## Triticum aestivum S-methyl-5-thioribose kinase (CAMPLR22A2D_LOCUS5375)

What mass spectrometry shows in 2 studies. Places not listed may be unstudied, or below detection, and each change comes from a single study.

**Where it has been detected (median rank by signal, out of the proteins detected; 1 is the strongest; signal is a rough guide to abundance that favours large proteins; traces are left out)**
* wheat flour  #330 of 1900 (1 study)
* root  #1100 of 6100 (1 study)
* sourdough bread (microbial community with Triticum aestivum)  #1100 of 1800 (1 study)